== Insoluble pellet proteome of wild-type Saccharomyces cerevisiae after one hour at 37 °C versus 25 °C ==

Wild-type baker's yeast was shifted from 25 °C to a moderate heat stress of 37 °C for one hour. Insoluble material was then separated by ultracentrifugation. Levels in this pellet reflect both protein synthesis and heat-induced aggregation.

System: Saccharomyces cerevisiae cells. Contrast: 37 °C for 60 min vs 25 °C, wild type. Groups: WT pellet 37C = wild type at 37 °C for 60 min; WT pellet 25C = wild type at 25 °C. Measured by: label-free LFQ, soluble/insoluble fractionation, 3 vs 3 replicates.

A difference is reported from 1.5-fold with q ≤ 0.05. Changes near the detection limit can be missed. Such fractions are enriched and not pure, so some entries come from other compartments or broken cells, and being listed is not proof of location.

Of 2662 proteins tested, 135 were higher and 100 lower in “WT pellet 37C” than in “WT pellet 25C”.

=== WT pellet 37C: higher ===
gene	name	factor	same_direction_in
SSA4	Heat shock protein SSA4	350x	3/3
MSC1	Meiotic sister chromatid recombination protein 1	70x	3/3
RTN2	Reticulon-like protein 2	50x	3/3
YNR034W-A	Uncharacterized protein YNR034W-A	26x	3/3
HSP26	Heat shock protein 26	25x	3/3
HSP42	Heat shock protein 42	20x	3/3
OM45	Mitochondrial outer membrane protein OM45	14x	3/3
TFS1	Carboxypeptidase Y inhibitor	14x	3/3
PGM2	Phosphoglucomutase 2	12x	3/3
GAD1	Glutamate decarboxylase	12x	3/3
GPH1	Glycogen phosphorylase	11x	3/3
HSP78	Heat shock protein 78, mitochondrial	10x	3/3
GLC3	1,4-alpha-glucan-branching enzyme	9.6x	3/3
BDH1	(R,R)-butanediol dehydrogenase	9.2x	3/3
AIM17	Probable oxidoreductase AIM17	7.4x	3/3
GSY2	Glycogen [starch] synthase isoform 2	6.5x	3/3
NTH1	Cytosolic neutral trehalase	6.3x	3/3
PST1	Cell wall mannoprotein PST1	6.2x	3/3
HSP104	Heat shock protein 104	6.2x	3/3
GRE3	NADPH-dependent aldose reductase GRE3	6.2x	3/3
HSP82	ATP-dependent molecular chaperone HSP82	5.2x	3/3
COS8	Protein COS8	4.9x	3/3
PIN3	[PSI+] inducibility protein 3	4.6x	3/3
FES1	Hsp70 nucleotide exchange factor FES1	4.5x	3/3
GLK1	Glucokinase-1	4.4x	3/3
YHR097C	Uncharacterized protein YHR097C	4.3x	3/3
GLO1	Glyoxalase I	4.3x	3/3
TMC1	AN1-type zinc finger protein TMC1	4.1x	3/3
CST6	ATF/CREB activator 2	3.9x	3/3
RPS21B	Small ribosomal subunit protein eS21B	3.4x	3/3
ZUO1	Zuotin	3.4x	3/3
UGA1	4-aminobutyrate aminotransferase	3.3x	3/3
GEA1	ARF guanine-nucleotide exchange factor 1	3.2x	2/2
GTT1	Glutathione S-transferase 1	3.2x	3/3
YRO2	Protein YRO2	3.1x	3/3
TDH1	Glyceraldehyde-3-phosphate dehydrogenase 1	3.1x	3/3
ALD4	Potassium-activated aldehyde dehydrogenase, mitochondrial	3.1x	3/3
STI1	Heat shock protein STI1	3.1x	3/3
YCR061W	Uncharacterized membrane protein YCR061W	3x	3/3
DCS1	m7GpppX diphosphatase	3x	3/3
APE1	Vacuolar aminopeptidase 1	2.9x	3/3
BFR1	Nuclear segregation protein BFR1	2.9x	3/3
YGR250C	Uncharacterized RNA-binding protein YGR250C	2.9x	3/3
UTH1	Probable secreted beta-glucosidase UTH1	2.9x	3/3
HXK1	Hexokinase-1	2.9x	3/3
EUG1	Protein disulfide-isomerase EUG1	2.9x	3/3
SSA1	Heat shock protein SSA1	2.8x	3/3
TPS1	Alpha,alpha-trehalose-phosphate synthase [UDP-forming] 56 kDa subunit	2.7x	3/3
PNC1	Nicotinamidase	2.7x	3/3
SBH2	Protein transport protein SBH2	2.7x	3/3
EMI2	Putative glucokinase-2	2.7x	3/3
SSZ1	Ribosome-associated complex subunit SSZ1	2.7x	3/3
DCS2	Inactive diphosphatase DCS2	2.6x	3/3
SIS1	Protein SIS1	2.6x	3/3
GOR1	Glyoxylate reductase 1	2.6x	3/3
HEM13	Oxygen-dependent coproporphyrinogen-III oxidase	2.6x	3/3
MSC3	Meiotic sister-chromatid recombination protein 3	2.6x	3/3
YDL124W	NADPH-dependent alpha-keto amide reductase	2.5x	3/3
MBF1	Multiprotein-bridging factor 1	2.5x	3/3
TY2A-C/TY2A-DR3/TY2A-GR2/…	Transposon Ty2-C Gag polyprotein	2.5x	3/3
SCP160	Protein SCP160	2.5x	3/3
OM14	Mitochondrial outer membrane protein OM14	2.5x	3/3
TDH2	Glyceraldehyde-3-phosphate dehydrogenase 2	2.5x	3/3
LSO2	Protein LSO2	2.5x	3/3
TPS2	Trehalose-phosphatase	2.4x	3/3
EGD1	Nascent polypeptide-associated complex subunit beta-1	2.4x	3/3
TPO3	Polyamine transporter 3	2.4x	3/3
PRM8/PRM9	Pheromone-regulated membrane protein 8	2.4x	3/3
MPM1	Mitochondrial peculiar membrane protein 1	2.3x	3/3
CPR6	Peptidyl-prolyl cis-trans isomerase CPR6	2.3x	3/3
TY2B-C	Transposon Ty2-C Gag-Pol polyprotein	2.3x	3/3
RPS21A	Small ribosomal subunit protein eS21A	2.3x	3/3
MRL1	Mannose 6-phosphate receptor-like protein 1	2.3x	3/3
HXT7/HXT6	High-affinity hexose transporter HXT7	2.3x	3/3
KTD1	Protein-toxin resistance protein KTD1	2.2x	3/3
ENO1	Enolase 1	2.2x	3/3
YPC1	Alkaline ceramidase YPC1	2.2x	3/3
VPS13	Intermembrane lipid transfer protein VPS13	2.1x	3/3
HSP10	10 kDa heat shock protein, mitochondrial	2.1x	3/3
RPL5	Large ribosomal subunit protein uL18	2.1x	3/3
HSP60	Heat shock protein 60, mitochondrial	2.1x	3/3
YNL208W	Uncharacterized protein YNL208W	2.1x	3/3
PRE4	Proteasome subunit beta type-7	2.1x	3/3
PNS1	Protein PNS1	2.1x	3/3
POM33	Pore membrane protein of 33 kDa	2.1x	3/3
YET1	Endoplasmic reticulum transmembrane protein 1	2.1x	3/3
UIP3	ULP1-interacting protein 3	2.1x	3/3
YGP1	Protein YGP1	2.1x	3/3
UGP1	UTP--glucose-1-phosphate uridylyltransferase	2.1x	3/3
YET3	Endoplasmic reticulum transmembrane protein 3	2x	3/3
PAN1	Actin cytoskeleton-regulatory complex protein PAN1	2x	3/3
LSM6	LSM complex subunit LSM6	2x	3/3
RPL31A	Large ribosomal subunit protein eL31A	2x	3/3
ETR1	Enoyl-[acyl-carrier-protein] reductase, mitochondrial	2x	3/3
ERO1	Endoplasmic oxidoreductin-1	2x	3/3
GRX2	Glutaredoxin-2	1.9x	3/3
HCH1	Hsp90 co-chaperone HCH1	1.9x	3/3
KAR2	Endoplasmic reticulum chaperone BiP	1.9x	3/3
RFS1	Protein RFS1	1.9x	3/3
GPT2	Glycerol-3-phosphate O-acyltransferase 2	1.9x	3/3
LSB1	LAS seventeen-binding protein 1	1.9x	3/3
LAC1	Ceramide synthase LAC1	1.9x	3/3
YGR237C	Uncharacterized protein YGR237C	1.9x	3/3
PDS5	Sister chromatid cohesion protein PDS5	1.9x	3/3
SLF1	Protein SLF1	1.9x	3/3
AYR1	NADPH-dependent 1-acyldihydroxyacetone phosphate reductase	1.8x	3/3
NOT3	General negative regulator of transcription subunit 3	1.8x	3/3
PMT2	Dolichyl-phosphate-mannose--protein mannosyltransferase 2	1.8x	3/3
PDI1	Protein disulfide-isomerase	1.8x	3/3
PCS60	Oxalate--CoA ligase	1.8x	3/3
PEX30	Peroxisomal membrane protein PEX30	1.8x	3/3
RPL6A	Large ribosomal subunit protein eL6A	1.7x	3/3
AHP1	Peroxiredoxin AHP1	1.7x	3/3
TMA108	Protein TMA108	1.7x	3/3
CIT1	Citrate synthase, mitochondrial	1.7x	3/3
TY1B-PR1	Transposon Ty1-PR1 Gag-Pol polyprotein	1.7x	3/3
RPP2A	Large ribosomal subunit protein P2A	1.7x	3/3
TY1B-MR1	Transposon Ty1-MR1 Gag-Pol polyprotein	1.6x	3/3
PST2	Protoplast secreted protein 2	1.6x	3/3
YOP1	Protein YOP1	1.6x	3/3
CDC48	Cell division control protein 48	1.6x	3/3
RPS25A/RPS25B	Small ribosomal subunit protein eS25A	1.5x	3/3

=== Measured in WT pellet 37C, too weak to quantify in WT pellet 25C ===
gene	protein	replicates_detected
ALD3	Aldehyde dehydrogenase [NAD(P)+] 2	3/3
FMP45	SUR7 family protein FMP45	3/3
HBT1	Protein HBT1	3/3
HSP30	30 kDa heat shock protein	3/3
GCY1	Glycerol 2-dehydrogenase (NADP(+))	3/3
CTT1	Catalase T	3/3
RGI1	Respiratory growth induced protein 1	3/3
CAR2	Ornithine aminotransferase	3/3
STF2	ATPase-stabilizing factor 15 kDa protein	3/3
YLR177W	Uncharacterized protein YLR177W	3/3
BTN2	Protein BTN2	3/3
NNR2	ATP-dependent (S)-NAD(P)H-hydrate dehydratase	3/3
YNL194C	Uncharacterized plasma membrane protein YNL194C	3/3

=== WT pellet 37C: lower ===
symbol	protein	factor	same_direction_in
PPX1	Polyphosphatase	12x	2/2
ISW2	ISWI chromatin-remodeling complex ATPase ISW2	6.1x	2/2
YBR242W	5'-deoxynucleotidase YBR242W	5.8x	2/2
YLL056C	Uncharacterized protein YLL056C	5.2x	3/3
DUT1	Deoxyuridine 5'-triphosphate nucleotidohydrolase	5.1x	2/2
PCM1	Phosphoacetylglucosamine mutase	3.9x	3/3
NMA111	Pro-apoptotic serine protease NMA111	3.9x	3/3
MET22	3'(2'),5'-bisphosphate nucleotidase	3.7x	2/2
GSH2	Glutathione synthetase GSH2	3.7x	3/3
RPE1	Ribulose-phosphate 3-epimerase	3.6x	2/2
TRM2	tRNA (uracil(54)-C(5))-methyltransferase	3.5x	3/3
QNS1	Glutamine-dependent NAD(+) synthetase	3.3x	3/3
EFM5	Protein-lysine N-methyltransferase EFM5	3.3x	3/3
SPA2	Protein SPA2	3.3x	3/3
GRE2	NADPH-dependent methylglyoxal reductase GRE2	3.2x	3/3
TSC10	3-ketodihydrosphingosine reductase TSC10	3.2x	3/3
CHS2	Chitin synthase 2	3.2x	3/3
VTC4	Vacuolar transporter chaperone complex subunit 4	3.1x	3/3
TUM1	Thiosulfate sulfurtransferase TUM1	3x	3/3
LEU1	3-isopropylmalate dehydratase	2.9x	3/3
EXG1	Glucan 1,3-beta-glucosidase I/II	2.9x	3/3
AKR1	Palmitoyltransferase AKR1	2.9x	3/3
CDC21	Thymidylate synthase	2.9x	2/2
HNT1	Adenosine 5'-monophosphoramidase HNT1	2.9x	3/3
YAR1	Ankyrin repeat-containing protein YAR1	2.8x	3/3
YOR283W	Broad-specificity phosphatase YOR283W	2.8x	3/3
APD1	Actin patches distal protein 1	2.7x	3/3
HPT1	Hypoxanthine-guanine phosphoribosyltransferase	2.7x	3/3
FCY2	Purine-cytosine permease FCY2	2.6x	3/3
MCM7	DNA replication licensing factor MCM7	2.6x	3/3
ARG3	Ornithine carbamoyltransferase	2.5x	2/2
COX5A	Cytochrome c oxidase subunit 5A, mitochondrial	2.5x	3/3
LYS20	Homocitrate synthase, cytosolic isozyme	2.5x	3/3
GUK1	Guanylate kinase	2.5x	3/3
URA1	Dihydroorotate dehydrogenase (fumarate)	2.5x	3/3
FRE1	Ferric/cupric reductase transmembrane component 1	2.4x	3/3
SEN1	Helicase SEN1	2.4x	3/3
SFK1	Protein SFK1	2.4x	3/3
BAP2	Leu/Val/Ile amino-acid permease	2.3x	3/3
PGM1	Phosphoglucomutase 1	2.3x	3/3
YDL012C	Lipid-anchored protein YDL012C	2.3x	3/3
KTI12	Protein KTI12	2.2x	3/3
MDN1	Midasin	2.2x	3/3
NPA3	GPN-loop GTPase 1	2.2x	3/3
CPA2	Carbamoyl phosphate synthase arginine-specific large chain	2.1x	3/3
SVF1	Ceramide-binding protein SVF1	2x	3/3
TIM13	Mitochondrial import inner membrane translocase subunit TIM13	2x	3/3
PRO3	Pyrroline-5-carboxylate reductase	2x	3/3
NOG2	Nucleolar GTP-binding protein 2	2x	3/3
ARG1	Argininosuccinate synthase	2x	3/3
YLR287C	Uncharacterized protein YLR287C	2x	3/3
CIR2	Probable electron transfer flavoprotein-ubiquinone oxidoreductase, mitochondrial	2x	3/3
ENA5/ENA2/ENA1	Sodium/potassium exporting P-type ATPase 5	2x	3/3
TOS7	Uncharacterized membrane protein TOS7	1.9x	3/3
MVD1	Diphosphomevalonate decarboxylase	1.9x	3/3
GLY1	Low specificity L-threonine aldolase	1.9x	3/3
MAK5	ATP-dependent RNA helicase MAK5	1.9x	3/3
ALA1	Alanine--tRNA ligase, mitochondrial	1.9x	3/3
TRX1	Thioredoxin-1	1.9x	3/3
FUR1	Uracil phosphoribosyltransferase	1.9x	3/3
TAF1	Transcription initiation factor TFIID subunit 1	1.9x	3/3
TRP2	Anthranilate synthase component 1	1.8x	3/3
PNO1	Pre-rRNA-processing protein PNO1	1.8x	3/3
YHB1	Flavohemoprotein	1.8x	3/3
GUA1	GMP synthase [glutamine-hydrolyzing]	1.8x	3/3
DYS1	Deoxyhypusine synthase	1.8x	3/3
ERG13	Hydroxymethylglutaryl-CoA synthase	1.8x	3/3
SAH1	Adenosylhomocysteinase	1.8x	3/3
ALD6	Magnesium-activated aldehyde dehydrogenase, cytosolic	1.8x	3/3
FRE7	Ferric/cupric reductase transmembrane component 7	1.8x	3/3
SAM1	S-adenosylmethionine synthase 1	1.8x	3/3
HIS3	Imidazoleglycerol-phosphate dehydratase	1.8x	3/3
SAM2	S-adenosylmethionine synthase 2	1.8x	3/3
SUB2	ATP-dependent RNA helicase SUB2	1.8x	3/3
CYS4	Cystathionine beta-synthase	1.8x	3/3
WRS1	Tryptophan--tRNA ligase, cytoplasmic	1.8x	3/3
YPR063C	Uncharacterized protein YPR063C	1.8x	3/3
YDR341C	Arginine--tRNA ligase, cytoplasmic	1.7x	3/3
RPN10	26S proteasome regulatory subunit RPN10	1.7x	3/3
THR4	Threonine synthase	1.7x	3/3
URA5	Orotate phosphoribosyltransferase 1	1.7x	3/3
EMW1	Essential for maintenance of the cell wall protein 1	1.7x	3/3
SER1	Phosphoserine aminotransferase	1.7x	3/3
GPP1	Glycerol-1-phosphate phosphohydrolase 1	1.7x	3/3
ASN1	Asparagine synthetase [glutamine-hydrolyzing] 1	1.7x	3/3
KRS1	Lysine--tRNA ligase, cytoplasmic	1.7x	3/3
DRE2	Fe-S cluster assembly protein DRE2	1.7x	3/3
GRS1	Glycine--tRNA ligase 1, mitochondrial	1.7x	3/3
ERG20	Farnesyl pyrophosphate synthase	1.7x	3/3
TYS1	Tyrosine--tRNA ligase, cytoplasmic	1.6x	3/3
EMC1	ER membrane protein complex subunit 1	1.6x	3/3
SEC14	SEC14 cytosolic factor	1.6x	3/3
CCT7	T-complex protein 1 subunit eta	1.6x	3/3
PSA1	Mannose-1-phosphate guanyltransferase	1.6x	3/3
NSR1	Nuclear localization sequence-binding protein	1.5x	3/3
HOM2	Aspartate-semialdehyde dehydrogenase	1.5x	3/3
TEF1	Elongation factor 1-alpha	1.5x	3/3
CDC60	Leucine--tRNA ligase, cytoplasmic	1.5x	3/3
ACS2	Acetyl-coenzyme A synthetase 2	1.5x	3/3
TRM1	tRNA (guanine(26)-N(2))-dimethyltransferase, mitochondrial	1.5x	3/3

Heat shock proteins (SSA4, HSP26, HSP42, HSP78, HSP104, HSP82) increase alongside storage-carbohydrate enzymes of glycogen metabolism (GPH1, GLC3, GSY2) and the trehalase NTH1. Many of these are typical targets of Msn2/4 and Hsf1.